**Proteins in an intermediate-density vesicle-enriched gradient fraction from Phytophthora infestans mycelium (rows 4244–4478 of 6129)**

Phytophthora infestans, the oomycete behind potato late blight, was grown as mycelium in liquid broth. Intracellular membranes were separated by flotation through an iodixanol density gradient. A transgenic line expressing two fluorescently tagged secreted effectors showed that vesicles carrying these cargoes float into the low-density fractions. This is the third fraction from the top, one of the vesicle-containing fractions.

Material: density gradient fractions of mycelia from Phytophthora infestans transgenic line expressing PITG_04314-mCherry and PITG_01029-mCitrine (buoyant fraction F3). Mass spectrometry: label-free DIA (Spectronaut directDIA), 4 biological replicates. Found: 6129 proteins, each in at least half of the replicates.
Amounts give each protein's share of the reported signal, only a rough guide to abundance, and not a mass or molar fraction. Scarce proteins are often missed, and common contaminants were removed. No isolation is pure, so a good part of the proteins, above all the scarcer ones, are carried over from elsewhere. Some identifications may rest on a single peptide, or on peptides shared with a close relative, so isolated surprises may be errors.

| rank | gene | protein name | share (ppm) | seen in |
| --- | --- | --- | --- | --- |
| 4244 | PITG_04105 | conserved hypothetical protein | 3.3 | 4/4 |
| 4245 | PITG_06262 | U3 small nucleolar ribonucleoprotein protein IMP3 | 3.3 | 3/4 |
| 4246 | PITG_08186 | conserved hypothetical protein | 3.3 | 4/4 |
| 4247 | PITG_20222 | conserved hypothetical protein | 3.3 | 3/4 |
| 4248 | PITG_18748 | conserved hypothetical protein | 3.3 | 4/4 |
| 4249 | PITG_02392 | conserved hypothetical protein | 3.3 | 4/4 |
| 4250 | PITG_18165 | conserved hypothetical protein | 3.3 | 4/4 |
| 4251 | PITG_03136 | glycoside hydrolase, putative | 3.3 | 4/4 |
| 4252 | PITG_13259 | conserved hypothetical protein | 3.3 | 4/4 |
| 4253 | PITG_13224 | beclin-1-like protein | 3.3 | 4/4 |
| 4254 | PITG_01920 | ubiquitin-specific protease, putative | 3.3 | 4/4 |
| 4255 | PITG_07072 | short chain dehydrogenase, putative | 3.3 | 4/4 |
| 4256 | PITG_16807 | 3-hydroxy-3-methylglutaryl-coenzyme A reductase, putative | 3.3 | 4/4 |
| 4257 | PITG_01406 | conserved hypothetical protein | 3.3 | 3/4 |
| 4258 | PITG_10313 | conserved hypothetical protein | 3.3 | 3/4 |
| 4259 | PITG_12668 | conserved hypothetical protein | 3.3 | 3/4 |
| 4260 | PITG_00349 | conserved hypothetical protein | 3.3 | 4/4 |
| 4261 | PITG_20747 | transcription elongation factor B polypeptide 1 | 3.3 | 3/4 |
| 4262 | PITG_19402 | conserved hypothetical protein | 3.3 | 4/4 |
| 4263 | PITG_04426 | DNA polymerase alpha-associated DNA helicase A, putative | 3.3 | 4/4 |
| 4264 | PITG_07347 | conserved hypothetical protein | 3.3 | 3/4 |
| 4265 | PITG_14349 | Crinkler (CRN) family protein | 3.3 | 4/4 |
| 4266 | PITG_03929 | conserved hypothetical protein | 3.2 | 4/4 |
| 4267 | PITG_01878 | conserved hypothetical protein | 3.2 | 4/4 |
| 4268 | PITG_17028 | conserved hypothetical protein | 3.2 | 3/4 |
| 4269 | PITG_00088 | pre-mRNA-splicing factor cwc2, putative | 3.2 | 4/4 |
| 4270 | PITG_03827 | conserved hypothetical protein | 3.2 | 4/4 |
| 4271 | PITG_13291 | dolichyl pyrophosphate Glc1Man9GlcNAc2 alpha-1,3-glucosyltransferase, putative | 3.2 | 4/4 |
| 4272 | PITG_03681 | bifunctional folD protein | 3.2 | 4/4 |
| 4273 | PITG_17978 | conserved hypothetical protein | 3.2 | 3/4 |
| 4274 | PITG_07730 | conserved hypothetical protein | 3.2 | 4/4 |
| 4275 | PITG_01755 | conserved hypothetical protein | 3.2 | 4/4 |
| 4276 | PITG_18542 | conserved hypothetical protein | 3.2 | 3/4 |
| 4277 | PITG_06512 | conserved hypothetical protein | 3.2 | 4/4 |
| 4278 | PITG_17157 | conserved hypothetical protein | 3.2 | 4/4 |
| 4279 | PITG_06877 | conserved hypothetical protein | 3.2 | 3/4 |
| 4280 | PITG_18301 | conserved hypothetical protein | 3.2 | 4/4 |
| 4281 | PITG_10045 | ser/thr kinase | 3.2 | 3/4 |
| 4282 | PITG_19362 | myb-like DNA-binding protein, putative | 3.2 | 4/4 |
| 4283 | PITG_09660 | RXLR effector family protein, putative | 3.2 | 4/4 |
| 4284 | PITG_08873 | conserved hypothetical protein | 3.2 | 4/4 |
| 4285 | PITG_06329 | conserved hypothetical protein | 3.2 | 3/4 |
| 4286 | PITG_09089 | exportin-6-like protein | 3.2 | 4/4 |
| 4287 | PITG_06792 | conserved hypothetical protein | 3.2 | 3/4 |
| 4288 | PITG_11566 | conserved hypothetical protein | 3.2 | 4/4 |
| 4289 | PITG_02346 | CCR4-NOT transcription complex subunit 7 | 3.2 | 3/4 |
| 4290 | PITG_20520 | glycoside hydrolase, putative | 3.2 | 4/4 |
| 4291 | PITG_09831 | conserved hypothetical protein | 3.2 | 3/4 |
| 4292 | PITG_02679 | conserved hypothetical protein | 3.2 | 3/4 |
| 4293 | PITG_03275 | spastin and Fidgetin-like protein | 3.2 | 4/4 |
| 4294 | PITG_01114 | Mitochondrial Carrier (MC) Family | 3.2 | 4/4 |
| 4295 | PITG_06840 | conserved hypothetical protein | 3.1 | 4/4 |
| 4296 | PITG_19175 | conserved hypothetical protein | 3.1 | 3/4 |
| 4297 | PITG_07399 | DNA replication licensing factor MCM5 | 3.1 | 4/4 |
| 4298 | PITG_15673 | conserved hypothetical protein | 3.1 | 4/4 |
| 4299 | PITG_01746 | HECT E3 ubiquitin ligase, putative | 3.1 | 3/4 |
| 4300 | PITG_02135 | conserved hypothetical protein | 3.1 | 3/4 |
| 4301 | PITG_08672 | conserved hypothetical protein | 3.1 | 3/4 |
| 4302 | PITG_03274 | elongation factor P, putative | 3.1 | 4/4 |
| 4303 | PITG_13847 | secreted RxLR effector peptide protein, putative | 3.1 | 4/4 |
| 4304 | PITG_07904 | pyrimidine 5'-nucleotidase (UMPH-1)-like protein | 3.1 | 3/4 |
| 4305 | PITG_07302 | histone acetyltransferase, putative | 3.1 | 4/4 |
| 4306 | PITG_08701 | conserved hypothetical protein | 3.1 | 4/4 |
| 4307 | PITG_03613 | conserved hypothetical protein | 3.1 | 3/4 |
| 4308 | PITG_05569 | conserved hypothetical protein | 3.1 | 3/4 |
| 4309 | PITG_20331 | conserved hypothetical protein | 3.1 | 4/4 |
| 4310 | PITG_09072 | conserved hypothetical protein | 3.1 | 3/4 |
| 4311 | PITG_07551 | N(6)-adenine-specific DNA methyltransferase 2, putative | 3.1 | 4/4 |
| 4312 | PITG_15470 | conserved hypothetical protein | 3.1 | 4/4 |
| 4313 | PITG_17790 | 5-aminolevulinate synthase, putative | 3.1 | 4/4 |
| 4314 | PITG_16974 | conserved hypothetical protein | 3.1 | 4/4 |
| 4315 | PITG_09990 | dolichyldiphosphatase, putative | 3.1 | 4/4 |
| 4316 | PITG_02667 | conserved hypothetical protein | 3.1 | 3/4 |
| 4317 | PITG_05772 | conserved hypothetical protein | 3.1 | 4/4 |
| 4318 | PITG_04756 | conserved hypothetical protein | 3.1 | 4/4 |
| 4319 | PITG_14283 | malonyl CoA-acyl carrier protein transacylase, putative | 3.1 | 4/4 |
| 4320 | PITG_07828 | serine carboxypeptidase-like family S10, putative | 3 | 4/4 |
| 4321 | PITG_13862 | conserved hypothetical protein | 3 | 3/4 |
| 4322 | PITG_13286 | conserved hypothetical protein | 3 | 4/4 |
| 4323 | PITG_10009 | hypothetical protein | 3 | 4/4 |
| 4324 | PITG_15738 | conserved hypothetical protein | 3 | 3/4 |
| 4325 | PITG_17166 | conserved hypothetical protein | 3 | 4/4 |
| 4326 | PITG_04546 | conserved hypothetical protein | 3 | 3/4 |
| 4327 | PITG_18975 | conserved hypothetical protein | 3 | 3/4 |
| 4328 | PITG_14272 | hypothetical protein | 3 | 4/4 |
| 4329 | PITG_01471 | beta-mannosidase, putative | 3 | 4/4 |
| 4330 | PITG_15138 | conserved hypothetical protein | 3 | 4/4 |
| 4331 | PITG_14353 | F-actin-capping protein subunit alpha, putative | 3 | 4/4 |
| 4332 | PITG_12239 | conserved hypothetical protein | 3 | 4/4 |
| 4333 | PITG_11888 | conserved hypothetical protein | 3 | 4/4 |
| 4334 | PITG_17330 | pyridoxal kinase, putative | 3 | 4/4 |
| 4335 | PITG_03571 | phosphatidylinositol kinase (PIK-L3) | 3 | 4/4 |
| 4336 | PITG_09527 | transmembrane protein, putative | 3 | 4/4 |
| 4337 | PITG_06180 | conserved hypothetical protein | 3 | 3/4 |
| 4338 | PITG_18424 | snurportin-like protein | 3 | 3/4 |
| 4339 | PITG_13650 | conserved hypothetical protein | 3 | 4/4 |
| 4340 | PITG_18276 | conserved hypothetical protein | 3 | 4/4 |
| 4341 | PITG_20746 | protein enhancer of rudimentary | 3 | 4/4 |
| 4342 | PITG_01680 | RNA-binding protein PNO1-like protein | 3 | 4/4 |
| 4343 | PITG_04722 | notchless family protein | 3 | 3/4 |
| 4344 | PITG_17602 | conserved hypothetical protein | 3 | 3/4 |
| 4345 | PITG_00601 | crinkler (CRN) family protein, putative | 3 | 4/4 |
| 4346 | PITG_18015 | glycosyl transferase, putative | 3 | 4/4 |
| 4347 | PITG_15565 | conserved hypothetical protein | 3 | 3/4 |
| 4348 | PITG_19841 | conserved hypothetical protein | 3 | 4/4 |
| 4349 | PITG_18303 | aspartyl-tRNA synthetase, putative | 3 | 3/4 |
| 4350 | PITG_13186 | signal peptide peptidase-like protein | 3 | 4/4 |
| 4351 | PITG_00381 | serine protease family S54, putative | 3 | 3/4 |
| 4352 | PITG_08867 | mannitol dehydrogenase, putative | 3 | 3/4 |
| 4353 | PITG_02571 | conserved hypothetical protein | 3 | 4/4 |
| 4354 | PITG_06724 | conserved hypothetical protein | 3 | 3/4 |
| 4355 | PITG_18251 | peptide chain release factor 1 | 3 | 4/4 |
| 4356 | PITG_16023 | transcription initiation factor TFIID subunit, putative | 2.9 | 4/4 |
| 4357 | PITG_04401 | conserved hypothetical protein | 2.9 | 3/4 |
| 4358 | PITG_14168 | polysaccharide lyase, putative | 2.9 | 4/4 |
| 4359 | PITG_08446 | conserved hypothetical protein | 2.9 | 4/4 |
| 4360 | PITG_01782 | conserved hypothetical protein | 2.9 | 4/4 |
| 4361 | PITG_00641 | conserved hypothetical protein | 2.9 | 3/4 |
| 4362 | PITG_08640 | phosphatidylinositol kinase (PIK-G3) | 2.9 | 3/4 |
| 4363 | PITG_06614 | conserved hypothetical protein | 2.9 | 4/4 |
| 4364 | PITG_17706 | conserved hypothetical protein | 2.9 | 4/4 |
| 4365 | PITG_12361 | cutinase, putative | 2.9 | 4/4 |
| 4366 | PITG_14054 | secreted RxLR effector peptide protein, putative | 2.9 | 4/4 |
| 4367 | PITG_00479 | conserved hypothetical protein | 2.9 | 3/4 |
| 4368 | PITG_07061 | ubiquitin-conjugating enzyme E2, putative | 2.9 | 3/4 |
| 4369 | PITG_07915 | conserved hypothetical protein | 2.9 | 4/4 |
| 4370 | PITG_01662 | conserved hypothetical protein | 2.9 | 4/4 |
| 4371 | PITG_04133 | conserved hypothetical protein | 2.9 | 3/4 |
| 4372 | PITG_10753 | conserved hypothetical protein | 2.9 | 4/4 |
| 4373 | PITG_06227 | carbohydrate-binding protein, putative | 2.9 | 3/4 |
| 4374 | PITG_14009 | pre-mRNA-splicing factor ATP-dependent RNA helicase, putative | 2.9 | 4/4 |
| 4375 | PITG_03078 | triosephosphate isomerase | 2.9 | 4/4 |
| 4376 | PITG_10351 | conserved hypothetical protein | 2.9 | 4/4 |
| 4377 | PITG_15930 | secreted RxLR effector peptide protein, putative | 2.9 | 4/4 |
| 4378 | PITG_13133 | myb-like DNA-binding protein, putative | 2.9 | 4/4 |
| 4379 | PITG_17155 | RNA 3'-terminal phosphate cyclase, putative | 2.9 | 4/4 |
| 4380 | PITG_01340 | conserved hypothetical protein | 2.9 | 4/4 |
| 4381 | PITG_13687 | pre-mRNA-splicing factor ATP-dependent RNA helicase, putative | 2.9 | 4/4 |
| 4382 | PITG_18541 | conserved hypothetical protein | 2.9 | 3/4 |
| 4383 | PITG_04441 | 3-isopropylmalate dehydrogenase | 2.9 | 4/4 |
| 4384 | PITG_13158 | double-strand break repair protein, putative | 2.8 | 4/4 |
| 4385 | PITG_13258 | Mitochondrial Carrier (MC) Family | 2.8 | 4/4 |
| 4386 | PITG_11768 | conserved hypothetical protein | 2.8 | 4/4 |
| 4387 | PITG_05392 | conserved hypothetical protein | 2.8 | 4/4 |
| 4388 | PITG_10763 | lysocardiolipin acyltransferase, putative | 2.8 | 4/4 |
| 4389 | PITG_20372 | Amino Acid/Auxin Permease (AAAP) Family | 2.8 | 4/4 |
| 4390 | PITG_03650 | conserved hypothetical protein | 2.8 | 4/4 |
| 4391 | PITG_08137 | palmitoyltransferase, putative | 2.8 | 3/4 |
| 4392 | PITG_00475 | conserved hypothetical protein | 2.8 | 4/4 |
| 4393 | PITG_20211 | phosphatidylinositol N-acetylglucosaminyltransferase subunit C, putative | 2.8 | 4/4 |
| 4394 | PITG_03853 | conserved hypothetical protein | 2.8 | 4/4 |
| 4395 | PITG_20903 | exosome complex exonuclease RRP40, putative | 2.8 | 3/4 |
| 4396 | PITG_10018 | BCCIP family protein | 2.8 | 4/4 |
| 4397 | PITG_10680 | conserved hypothetical protein | 2.8 | 4/4 |
| 4398 | PITG_08831 | ribonuclease 3, putative | 2.8 | 4/4 |
| 4399 | PITG_14155 | nitrate reductase, putative | 2.8 | 4/4 |
| 4400 | PITG_18928 | conserved hypothetical protein | 2.8 | 4/4 |
| 4401 | PITG_02242 | conserved hypothetical protein | 2.8 | 4/4 |
| 4402 | PITG_06802 | conserved hypothetical protein | 2.8 | 4/4 |
| 4403 | PITG_03110 | conserved hypothetical protein | 2.8 | 3/4 |
| 4404 | PITG_10801 | sister chromatid cohesion protein PDS5 | 2.8 | 4/4 |
| 4405 | PITG_03375 | conserved hypothetical protein | 2.8 | 3/4 |
| 4406 | PITG_13447 | conserved hypothetical protein | 2.8 | 3/4 |
| 4407 | PITG_16563 | conserved hypothetical protein | 2.8 | 3/4 |
| 4408 | PITG_15762 | conserved hypothetical protein | 2.8 | 3/4 |
| 4409 | PITG_13430 | conserved hypothetical protein | 2.8 | 4/4 |
| 4410 | PITG_04450 | Zinc (Zn2)-Iron (Fe2) Permease (ZIP) Family | 2.8 | 4/4 |
| 4411 | PITG_05565 | conserved hypothetical protein | 2.8 | 4/4 |
| 4412 | PITG_00927 | isoamyl acetate-hydrolyzing esterase, putative | 2.8 | 3/4 |
| 4413 | PITG_14496 | conserved hypothetical protein | 2.8 | 4/4 |
| 4414 | PITG_01424 | conserved hypothetical protein | 2.8 | 4/4 |
| 4415 | PITG_06258 | conserved hypothetical protein | 2.8 | 4/4 |
| 4416 | PITG_07086 | Major Facilitator Superfamily (MFS) | 2.8 | 4/4 |
| 4417 | PITG_03458 | conserved hypothetical protein | 2.8 | 4/4 |
| 4418 | PITG_19270 | conserved hypothetical protein | 2.8 | 4/4 |
| 4419 | PITG_11431 | ubiquitin-specific protease, putative | 2.8 | 4/4 |
| 4420 | PITG_14586 | 5'-AMP-activated protein kinase subunit beta, putative | 2.8 | 4/4 |
| 4421 | PITG_05250 | tRNA (adenine-N(1)-)-methyltransferase catalytic subunit, putative | 2.8 | 4/4 |
| 4422 | PITG_19055 | conserved hypothetical protein | 2.8 | 4/4 |
| 4423 | PITG_11567 | conserved hypothetical protein | 2.8 | 4/4 |
| 4424 | PITG_03702 | conserved hypothetical protein | 2.8 | 4/4 |
| 4425 | PITG_12470 | glycerol-3-phosphate acyltransferase, putative | 2.8 | 4/4 |
| 4426 | PITG_03609 | conserved hypothetical protein | 2.8 | 3/4 |
| 4427 | PITG_03978 | transcription initiation factor TFIID subunit 6, putative | 2.8 | 4/4 |
| 4428 | PITG_06223 | protein kinase, putative | 2.8 | 4/4 |
| 4429 | PITG_19143 | conserved hypothetical protein | 2.7 | 4/4 |
| 4430 | PITG_04573 | conserved hypothetical protein | 2.7 | 4/4 |
| 4431 | PITG_08129 | folic acid synthesis protein fol1, putative | 2.7 | 4/4 |
| 4432 | PITG_17863 | MtN3-like protein | 2.7 | 4/4 |
| 4433 | PITG_16077 | D-isomer specific 2-hydroxyacid dehydrogenase, putative | 2.7 | 4/4 |
| 4434 | PITG_02322 | conserved hypothetical protein | 2.7 | 4/4 |
| 4435 | PITG_18722 | conserved hypothetical protein | 2.7 | 4/4 |
| 4436 | PITG_20028 | Phosphatidylinositol 4-phosphate 5-kinase (PIPK-D12/GPCR-PIPK) | 2.7 | 4/4 |
| 4437 | PITG_13398 | tubulin-tyrosine ligase family, putative | 2.7 | 2/4 |
| 4438 | PITG_01102 | conserved hypothetical protein | 2.7 | 3/4 |
| 4439 | PITG_15657 | conserved hypothetical protein | 2.7 | 3/4 |
| 4440 | PITG_17112 | conserved hypothetical protein | 2.7 | 3/4 |
| 4441 | PITG_08377 | conserved hypothetical protein | 2.7 | 3/4 |
| 4442 | PITG_20714 | putative E3 ubiquitin-protein ligase MARCH6 (membrane-associated RING finger protein 6), putative | 2.7 | 4/4 |
| 4443 | PITG_05603 | conserved hypothetical protein | 2.7 | 4/4 |
| 4444 | PITG_01476 | conserved hypothetical protein | 2.7 | 3/4 |
| 4445 | PITG_02439 | conserved hypothetical protein | 2.7 | 3/4 |
| 4446 | PITG_10254 | ribonuclease, putative | 2.7 | 3/4 |
| 4447 | PITG_04342 | conserved hypothetical protein | 2.7 | 4/4 |
| 4448 | PITG_06780 | conserved hypothetical protein | 2.7 | 3/4 |
| 4449 | PITG_14057 | alcohol dehydrogenase, putative | 2.7 | 3/4 |
| 4450 | PITG_03327 | conserved hypothetical protein | 2.7 | 3/4 |
| 4451 | PITG_02424 | aldo/keto reductase family | 2.7 | 4/4 |
| 4452 | PITG_05286 | conserved hypothetical protein | 2.7 | 4/4 |
| 4453 | PITG_00275 | Iron(III)-zinc(II) purple acid phosphatase, putative | 2.7 | 4/4 |
| 4454 | PITG_13182 | conserved hypothetical protein | 2.7 | 4/4 |
| 4455 | PITG_04509 | conserved hypothetical protein | 2.7 | 4/4 |
| 4456 | PITG_05658 | conserved hypothetical protein | 2.7 | 3/4 |
| 4457 | PITG_10564 | conserved hypothetical protein | 2.7 | 4/4 |
| 4458 | PITG_06703 | conserved hypothetical protein | 2.7 | 3/4 |
| 4459 | PITG_14973 | conserved hypothetical protein | 2.7 | 4/4 |
| 4460 | PITG_16074 | heat shock protein 101 | 2.7 | 3/4 |
| 4461 | PITG_17829 | Hypothetical protein | 2.7 | 3/4 |
| 4462 | PITG_14176 | conserved hypothetical protein | 2.7 | 3/4 |
| 4463 | PITG_01404 | conserved hypothetical protein | 2.7 | 3/4 |
| 4464 | PITG_13334 | conserved hypothetical protein | 2.6 | 3/4 |
| 4465 | PITG_17413 | conserved hypothetical protein | 2.6 | 4/4 |
| 4466 | PITG_03323 | integrator complex subunit, putative | 2.6 | 3/4 |
| 4467 | PITG_10635 | conserved hypothetical protein | 2.6 | 4/4 |
| 4468 | PITG_04820 | conserved hypothetical protein | 2.6 | 3/4 |
| 4469 | PITG_00220 | general transcription factor IIH subunit, putative | 2.6 | 4/4 |
| 4470 | PITG_00957 | NPP1-like protein | 2.6 | 3/4 |
| 4471 | PITG_02958 | conserved hypothetical protein | 2.6 | 4/4 |
| 4472 | PITG_17395 | 5'-AMP-activated protein kinase subunit gamma, putative | 2.6 | 3/4 |
| 4473 | PITG_12111 | conserved hypothetical protein | 2.6 | 4/4 |
| 4474 | PITG_00366 | secreted RxLR effector peptide protein, putative | 2.6 | 4/4 |
| 4475 | PITG_13052 | glycoside hydrolase, putative | 2.6 | 3/4 |
| 4476 | PITG_09173 | protease inhibitor EpiC2B | 2.6 | 4/4 |
| 4477 | PITG_15606 | exosome complex exonuclease RRP41-like protein | 2.6 | 4/4 |
| 4478 | PITG_07083 | ubiquitin thioesterase OTU1-like protein | 2.6 | 4/4 |